# tRNA N6-adenosine threonylcarbamoyltransferase, mitochondrial (OSGEPL1), Homo sapiens

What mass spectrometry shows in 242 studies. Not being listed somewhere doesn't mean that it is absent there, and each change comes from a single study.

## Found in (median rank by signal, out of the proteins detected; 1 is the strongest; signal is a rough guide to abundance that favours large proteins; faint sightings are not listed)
- MelJuSo cells [rank 1600 of 6700 (1 study)]
- RH36 cells [rank 1700 of 4300 (1 study)]
- colorectal cancer organoids [rank 2100 of 6400 (1 study)]
- OCI-AML3 cells [rank 1500 of 2900 (1 study)]
- QBI-293 cells [rank 2300 of 7000 (1 study)]
- prostate cancer cells [rank 2800 of 9600 (1 study)]
- iPSC-derived astrocytes [rank 2500 of 6900 (2 studies, 1300 to 3800)]
- T47D cells [rank 2500 of 6200 (2 studies, 2100 to 2800)]
- pancreatic cancer cells [rank 2500 of 6300 (3 studies, 2500 to 3200)]
- prostate tumor orthograft (Homo sapiens with Mus musculus) [rank 1800 of 3000 (1 study)]
- BE(2)-C cells [rank 2800 of 7400 (1 study)]
- HMC3 cells [rank 3000 of 8100 (2 studies, 2300 to 3700)]
- kidney [rank 2700 of 6400 (1 study)]
- SK-BR-3 cells [rank 2500 of 5600 (1 study)]
- iPSC-derived neurons [rank 3000 of 8100 (3 studies, 2700 to 3900)]
- differentiated neural progenitor cells [rank 2600 of 5900 (1 study)]
- D283 Med cells [rank 3300 of 9600 (1 study)]
- BT-549 cells [rank 2900 of 7000 (1 study)]
- AML cells [rank 2900 of 6600 (1 study)]
- T2 cells [rank 2400 of 4700 (1 study)]
- IGROV1 cells [rank 2600 of 5200 (1 study)]
- MEL202 R625G-DEG cells [rank 3200 of 7900 (1 study)]
- diffuse intrinsic pontine glioma cells [rank 2200 of 3800 (1 study)]
- SK-MEL-28 cells [rank 3800 of 11000 (1 study)]
- SUM159PT cells [rank 3000 of 6400 (2 studies, 2600 to 3300)]
- LNCaP cells [rank 3100 of 6600 (3 studies, 2500 to 3900)]
- tumor pericytes [rank 2800 of 5600 (1 study)]
- patient-derived tumoroids [rank 3100 of 6600 (1 study)]
- hepatocytes [rank 2800 of 5100 (3 studies, 2700 to 3500)]
- UM-UC-3 cells [rank 2800 of 5200 (1 study)]
- LS180 cells [rank 4100 of 11000 (1 study)]
- RC-K8 cells [rank 3500 of 7800 (1 study)]
- KURAMOCHI cells [rank 2800 of 5100 (1 study)]
- Hs 578T cells [rank 3000 of 5800 (1 study)]
- MDA-MB-231-LM2 cells [rank 3000 of 5600 (1 study)]
- CD4+ T cells [rank 3500 of 7700 (1 study)]
- cancer cell lines [rank 3400 of 7300 (1 study)]
- 2-cell embryo [rank 3100 of 6100 (1 study)]
- induced hepatocytes [rank 3100 of 5900 (1 study)]
- 1321N1 cells [rank 4200 of 11000 (1 study)]
- LGG275 astrocytoma cells [rank 3000 of 5300 (1 study)]
- WM239A cells [rank 3400 of 7200 (1 study)]
- bone marrow plasma cells [rank 2600 of 3900 (1 study)]
- OVCAR-3 cells [rank 3800 of 8700 (2 studies, 3300 to 4400)]
- prostate cancer organoids [rank 3500 of 7100 (1 study)]
- induced neurons [rank 3600 of 7600 (3 studies, 3600 to 5300)]
- OV231 cells [rank 3500 of 7200 (1 study)]
- 22Rv1 cells [rank 3300 of 6300 (4 studies, 2700 to 4900)]
- U2OS cells [rank 3700 of 7800 (6 studies, 1900 to 5100)]
- Flp-In T-REx 293 cells [rank 3900 of 8300 (1 study)]
- bladder cancer cell lines [rank 3000 of 4900 (1 study)]
- MCF10A cells [rank 3600 of 6800 (4 studies, 2800 to 5500)]
- 143B cells [rank 2900 of 4500 (1 study)]
- SK-N-BE(2) cells [rank 3200 of 5600 (1 study)]
- A673 cells [rank 3500 of 6300 (1 study)]
- heart [rank 2800 of 4200 (1 study)]
- MDA-MB-231 cells [rank 4000 of 8200 (6 studies, 2100 to 6000)]
- N/TERT-1 keratinocytes [rank 3700 of 6900 (1 study)]
- transplanted colon organoids [rank 3700 of 6700 (1 study)]
- RD cells [rank 3900 of 7700 (2 studies, 3500 to 4400)]
- NB1 cells [rank 4100 of 8300 (2 studies, 3700 to 4500)]
- HAP1 cells [rank 3800 of 7100 (6 studies, 3100 to 5200)]
- SK-MEL-2 cells [rank 3700 of 6600 (1 study)]
- SH-SY5Y cells [rank 4200 of 8400 (9 studies, middle half 3400 to 5200)]
- neural progenitor cells [rank 4000 of 7500 (2 studies, 3700 to 4300)]
- A-498 cells [rank 4000 of 7400 (1 study)]
- retinal pigment epithelium [rank 4000 of 7100 (1 study)]
- jejunal enteroids [rank 3900 of 6700 (1 study)]
- cultured cancer cells [rank 4300 of 8300 (1 study)]
- hESC-derived organoids [rank 4000 of 7200 (1 study)]
- MDA-MB-468 cells [rank 4300 of 8200 (2 studies, 3200 to 5500)]
- AC16 cells [rank 3800 of 6500 (2 studies, 3300 to 4400)]
- neurons [rank 3700 of 5800 (1 study)]
- mesenchymal stem cells [rank 4100 of 7200 (2 studies, 3200 to 5000)]
- germinal vesicle oocytes [rank 3800 of 6000 (1 study)]
- glioblastoma cells [rank 4100 of 7200 (1 study)]
- A375 cells [rank 4400 of 8100 (3 studies, 4100 to 6100)]
- U-87 MG cells [rank 4300 of 7900 (2 studies, 4100 to 4600)]
- iPSC-derived neuronal cells [rank 4300 of 7600 (1 study)]
- neural stem cells [rank 4500 of 8400 (2 studies, 4400 to 4600)]
- double-positive cells [rank 3700 of 5800 (1 study)]
- DAOY cells [rank 4100 of 7000 (1 study)]
- SK-N-BE(2) cells (Homo sapiens with Human alphaherpesvirus 3) [rank 3700 of 5600 (1 study)]
- A549 cells (Homo sapiens with Influenza A virus) [rank 4700 of 8800 (2 studies, 4200 to 5100)]
- HCCLM3 cells [rank 3800 of 5800 (1 study)]
- KYSE-270 cells [rank 4500 of 8300 (1 study)]
- Huh7 cells (Homo sapiens with MERS coronavirus) [rank 4200 of 6900 (1 study)]
- A2780 cells [rank 4300 of 7300 (3 studies, 2700 to 5400)]
- liver [rank 3900 of 6100 (5 studies, 2100 to 4300)]
- iPSC-derived cardiomyocytes [rank 4100 of 6500 (3 studies, 3300 to 4300)]
- induced pluripotent stem cells [rank 4500 of 7900 (9 studies, middle half 3800 to 5000)]
- HFFF-TERT fibroblasts (Homo sapiens with Human betaherpesvirus 5) [rank 4000 of 6200 (1 study)]
- BT-474 cells [rank 4500 of 7700 (2 studies, 2900 to 6100)]
- A549 cells (Homo sapiens with Simian adenovirus Y25 with Severe acute respiratory syndrome coronavirus 2) [rank 4100 of 6400 (1 study)]
- T-REx-293 cells [rank 4900 of 8900 (1 study)]
- embryonic stem cells [rank 4900 of 9000 (3 studies, 3900 to 5200)]
- HEK293 cells [rank 4500 of 7700 (13 studies, middle half 4000 to 5100)]
- TT cells [rank 4700 of 8100 (1 study)]
- SEM cells [rank 4700 of 8100 (1 study)]
- DLD-1 cells [rank 5000 of 8900 (3 studies, 4600 to 6200)]
- U1 cells (Homo sapiens with Human immunodeficiency virus 1) [rank 4200 of 6400 (1 study)]
- iPSC-derived macrophages [rank 5100 of 9100 (1 study)]
- proximal tubular epithelial cells [rank 4200 of 6400 (1 study)]
- myocardium [rank 4100 of 6000 (1 study)]
- MEG-01 cells [rank 4600 of 7400 (1 study)]
- lymphoma cell lines [rank 5100 of 9100 (1 study)]
- HEK293 Flp-In cells [rank 4900 of 8400 (1 study)]
- PSN1 cells [rank 5100 of 8900 (1 study)]
- fibroblasts [rank 4600 of 7200 (2 studies, 4500 to 4700)]
- HepG2 cells [rank 4900 of 8000 (8 studies, middle half 4000 to 5000)]
- SW480 cells [rank 5000 of 8500 (3 studies, 4200 to 5700)]
- HCT116 cells [rank 4800 of 7800 (9 studies, middle half 4400 to 5000)]
- HEK293T cells [rank 4900 of 8100 (9 studies, middle half 3300 to 5300)]
- Huh7 cells [rank 4800 of 7500 (8 studies, middle half 3500 to 5700)]
- HaCaT cells [rank 5200 of 9000 (2 studies, 4800 to 5700)]
- SW1463 cells [rank 5100 of 8600 (1 study)]
- GSC456 glioblastoma stem cells [rank 4600 of 7000 (1 study)]
- enteroids [rank 4400 of 6300 (1 study)]
- CD8+ CAR-T cells [rank 4400 of 6400 (1 study)]
- liver sinusoidal endothelial cells [rank 4600 of 6800 (1 study)]
- valve interstitial cells [rank 4800 of 7600 (1 study)]
- Jurkat cells [rank 5200 of 8800 (2 studies, 5000 to 5500)]
- iPSC-derived neural cells [rank 5100 of 8300 (1 study)]
- ovarian tumor [rank 5300 of 8900 (1 study)]
- MIA PaCa-2 cells [rank 5200 of 8600 (1 study)]
- IMR-90 cells [rank 4900 of 7500 (1 study)]
- HT-1080 cells [rank 5100 of 8200 (1 study)]
- MM.1S cells [rank 5000 of 7600 (2 studies, 4600 to 5300)]
- embryoid bodies [rank 5600 of 9500 (1 study)]
- SU.86.86 cells [rank 5100 of 7900 (1 study)]
- LP-1 cells [rank 5100 of 8100 (1 study)]
- microglia [rank 4900 of 7200 (1 study)]
- OPM-2 cells [rank 5200 of 8100 (1 study)]
- A549 cells [rank 5200 of 8100 (7 studies, 4000 to 5600)]
- OV81.2 cells [rank 4900 of 7200 (1 study)]
- SK-MEL-147 cells [rank 5100 of 8000 (1 study)]
- 293T cells [rank 5000 of 7600 (1 study)]
- PC-3 cells [rank 5000 of 7600 (3 studies, 2900 to 5100)]
- Huh7 cells (Homo sapiens with Severe acute respiratory syndrome coronavirus 2) [rank 5000 of 7600 (1 study)]
- PANC-1 cells [rank 5100 of 7600 (2 studies, 4200 to 5900)]
- SW620 cells [rank 5000 of 7300 (2 studies, 4700 to 5400)]
- 293T cells (Homo sapiens with Severe acute respiratory syndrome coronavirus 2) [rank 5100 of 7600 (1 study)]
- colon organoids [rank 5200 of 7500 (1 study)]
- medulloblastoma [rank 5400 of 8200 (1 study)]
- HT-29 cells [rank 5600 of 8600 (2 studies, 5100 to 6000)]
- medulloblastoma tumor [rank 5500 of 8300 (1 study)]
- SNU-C5 cells (Homo sapiens with Escherichia coli) [rank 5800 of 9100 (1 study)]
- BLM cells [rank 5400 of 7700 (1 study)]
- SNU-C5 cells [rank 5500 of 8000 (1 study)]
- NCI-H660 cells [rank 6000 of 9500 (1 study)]
- LPS141 cells [rank 5600 of 8200 (1 study)]
- BT-20 cells [rank 5600 of 8100 (1 study)]
- COR-L24 cells [rank 5800 of 8500 (1 study)]
- KCNR cells [rank 6000 of 8700 (1 study)]
- Merkel cell carcinoma xenograft tumor (Homo sapiens with Mus musculus) [rank 6600 of 11000 (1 study)]
- prefrontal cortex [rank 5900 of 8500 (1 study)]

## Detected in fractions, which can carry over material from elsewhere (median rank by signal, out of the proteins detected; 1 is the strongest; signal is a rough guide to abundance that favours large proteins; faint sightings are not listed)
- HEK293T cells, mitochondria [rank 700 of 2700 (1 study)]

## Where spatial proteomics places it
- mitochondrion [NCI-H1975 cells, NCI-H2009 cells, Flp-In 293 cells, MRC-5 cells, HFFF2 cells, U2OS cells, liver, HEK293 cells, SGBS adipocytes, iNeurons, A549 cells]

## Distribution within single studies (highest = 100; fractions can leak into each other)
- autonomic ganglia cancer cell lines 100, pleura cancer cell lines 85, skin cancer cell lines 85, bone cancer cell lines 81, down to haematopoietic and lymphoid cancer cell lines 36
- SK-BR-3 cells 100, HCC1569 cells 91, LCC2 cells 73, HCC1937 cells 73, down to HCC1187 cells 57
- G-361 cells 100, SH-4 cells 68, SK-MEL-3 cells 67, SK-MEL-1 cells 49, down to RPMI-7951 cells 42
- SK-N-AS cells 100, HEK293T cells 44, CAL-33 cells 43, Jurkat cells 34
- LNCaP cells 100, U2OS cells 20, HepG2 cells 11, RKO cells 8, down to MCF7 cells 1
- fractions of neural stem cells: cytosol 100, whole 83, nucleus 50
- fractions of HEK293T cells: whole 100, REEP5-positive ER membrane vesicles 47, microsomes 42
- fractions of MDA-MB-231 cells: motile vesicles 100, large extracellular vesicles 90, blebbisomes 49, small extracellular vesicles 10

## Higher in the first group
- 22Rv1 prostate cancer cells vs benign RWPE-1 cells, both in MEM, in human 22Rv1 prostate cancer cells vs human RWPE-1 benign prostate epithelial cells: 2.5x (n=3)
- cortical organoids (BrainPhys medium) vs undifferentiated iPSCs, in 10-week cortical organoids differentiated from human induced pluripotent stem cells vs human induced pluripotent stem cells (UCLiOO017-A-1 line): 1.8x (n=3)
- STIL vs FOXJ1-negative epithelium, in laser-microdissected epithelial cells from human fallopian tube lesions and high-grade serous carcinoma: 1.8x (n=8)
- invasive carcinoma vs FOXJ1-negative epithelium, in laser-microdissected epithelial cells from human fallopian tube lesions and high-grade serous carcinoma: 1.8x (n=6)
- ATPAF1, ATPAF2 and FMC1 triple knockout vs wild type, in mitoplasts from human HEK293 cells: 1.6x (n=2)
- venetoclax-azacitidine resistant subline vs parental, in human HL-60 acute myeloid leukemia cells: 2x (n=4)
- narciclasine (24 h) vs DMSO, in human HMC3 microglial cells: 1.6x (n=3)
- Torin2 (24 h) vs DMSO, in human HMC3 microglial cells: 1.8x (n=3)
- Ngn2-induced neurons (18 days) vs hiPSCs, in human hiPSC-derived Ngn2-induced neurons vs human hiPSCs: 2x (n=2)
- day 2 vs day 0 of neuronal differentiation, in H9 human embryonic stem cells differentiating into induced neurons by NGN2 induction: 1.5x (n=2)
- day 4 vs day 0 of neuronal differentiation, in H9 human embryonic stem cells differentiating into induced neurons by NGN2 induction: 1.8x (n=2)
- day 6 vs day 0 of neuronal differentiation, in H9 human embryonic stem cells differentiating into induced neurons by NGN2 induction: 2x (n=2)
- day 8 vs day 0 of neuronal differentiation, in H9 human embryonic stem cells differentiating into induced neurons by NGN2 induction: 2.1x (n=2); this study has 2 more such comparisons
- day 7 of neuronal induction vs undifferentiated iPSCs, in human iPSC-derived cells carrying doxycycline-inducible NGN2, cultured feeder-free: 1.6x (n=3)
- day 14 of neuronal induction vs undifferentiated iPSCs, in human iPSC-derived cells carrying doxycycline-inducible NGN2, cultured feeder-free: 1.7x (n=3)
- iPSC 201B7 vs parental dermal fibroblasts, in human induced pluripotent stem cells 201B7 vs human dermal fibroblasts HDF1388 in culture: 1.7x (n=3)
- day 60 vs day 5 of maturation, wild type, in human iPSC-derived cardiomyocytes: 6x (n=3)
- day 60 vs day 5 of maturation, cTnC D65A mutant, in human iPSC-derived cardiomyocytes: 3.5x (n=3)
- day 7 of neuronal differentiation vs undifferentiated iPSCs, in human KOLF2.1J iPSCs differentiated into neurons in culture: 2.1x (n=5)
- day 10 of neuronal differentiation vs undifferentiated iPSCs, in human KOLF2.1J iPSCs differentiated into neurons in culture: 2.2x (n=5)
- day 14 of neuronal differentiation vs undifferentiated iPSCs, in human KOLF2.1J iPSCs differentiated into neurons in culture: 1.6x (n=5)
- day 21 of neuronal differentiation vs undifferentiated iPSCs, in human KOLF2.1J iPSCs differentiated into neurons in culture: 2x (n=5)
- day 28 of neuronal differentiation vs undifferentiated iPSCs, in human KOLF2.1J iPSCs differentiated into neurons in culture: 2x (n=5)
- hepatocellular carcinoma tumor vs adjacent non-tumor tissue, in liver tissue from patients with hepatocellular carcinoma: 1.5x (n=124)
- LNCaP prostate cancer cells vs benign RWPE-1 cells, both in MEM, in human LNCaP prostate cancer cells vs human RWPE-1 benign prostate epithelial cells: 3.2x (n=3)
- radioresistant vs parental (radiosensitive), in human MDA-MB-231 triple-negative breast cancer cells: 2.6x (n=3)
- vvDD-IL2 vaccinia virus infection vs mock, in human PANC-1 pancreatic carcinoma cells: 1.4x (n=4)
- signet ring carcinoma cells vs non-cancerous epithelial cells, in laser-microdissected cells from formalin-fixed prostate tissue of a patient with signet ring cell carcinoma: quantified only in signet ring cells (n=3)
- ZNF217 knockout vs wild type, in human RC-K8 lymphoma cell clones: 1.7x (n=4)
- day 18 vs day 0 of neuronal induction, 3D culture, in human ReNcell neural stem cells differentiated into neurons: 1.4x (n=2)
- retinoic acid in 10% FBS for 6 days vs undifferentiated, in human SH-SY5Y neuroblastoma cells: 1.6x (n=3)
- retinoic acid then retinoic acid plus TPA in 3% FBS for 6 days vs undifferentiated, in human SH-SY5Y neuroblastoma cells: 1.6x (n=3)
- temozolomide for 6 days vs untreated, in human U251 glioblastoma cells under continuous temozolomide treatment: 2.2x (n=5)

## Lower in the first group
- LPS (24 h) vs untreated, in differentiated polarized monolayers of human ARPE-19 cells: 1.4x (n=3)
- covalent PIN1 inhibitor CL41 vs DMSO, in cultured human cells: 1.6x (n=2)
- gefitinib-resistant HCC827/GR vs parental HCC827, in human HCC827 lung adenocarcinoma cells: 2.2x (n=3)
- indisulam (24 h) vs DMSO, in human HCT116 cells: 3.2x (n=6)
- MFN2 knockout vs wild type, in human HEK293 cells: 1.5x (n=5)
- Inflachromene (5 days) vs untreated, in proliferative early-passage human IMR90 lung fibroblasts: 1.7x (n=3)
- hydrogen peroxide (2 h, lysed 24 h later) vs untreated, in proliferative early-passage human IMR90 lung fibroblasts: 2.7x (n=3)
- day 4 of differentiation vs day 0 iPSCs, in human Ff-I01 iPSCs differentiated into hepatocyte-like cells in 2D culture: 1.6x (n=2)
- day 11 of differentiation vs day 0 iPSCs, in human Ff-I01 iPSCs differentiated into hepatocyte-like cells in 2D culture: 1.4x (n=3)
- apical-out suspension culture vs Matrigel culture, both in differentiation medium for 6 days, in human jejunal enteroids derived from adult stem cells: 3.3x (n=4)
- chronic BRAF-inhibitor resistant vs parental, both DMSO-treated, in human K029A melanoma cells: 1.8x (n=3)
- lymphocyte-rich hepatocellular carcinoma vs adjacent normal tissue, in formalin-fixed paraffin-embedded liver tissue from patients with hepatocellular carcinoma: 1.5x (n=13)
- aging vs control, in human WI-38 fibroblast cells: 2.2x

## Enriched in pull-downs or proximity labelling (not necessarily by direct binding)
- MTS-APEX2 labelling pull-down vs negative control, in streptavidin pull-downs of biotin-labelled proteins from human HEK293 cells expressing mitochondrial matrix-targeted APEX2: quantified only in MTS-APEX2 (n=3)

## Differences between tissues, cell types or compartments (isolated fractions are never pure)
- membrane/organelle fraction vs cytosol, resting cells, in Homo sapiens CD4+ T cells: 3.7x higher (n=3)
- microsomes vs cell lysate, in human HEK293T cells expressing cleavable epitope-tagged REEP5: 2.4x lower (n=3)
- hepatic stellate cells vs hepatocytes, in Homo sapiens: 6.3x lower (n=3)
- liver sinusoidal endothelial cells vs hepatocytes, in Homo sapiens: 3.5x lower (n=3)
- MoVes vs small EVs, in extracellular vesicles from human MDA-MB-231 breast cancer cells: 11x higher (n=3)
- nucleus vs whole cell input, in human neural stem cells: 1.7x lower (n=4)
- nucleus vs cytosol, in human neural stem cells: 2x lower (n=4)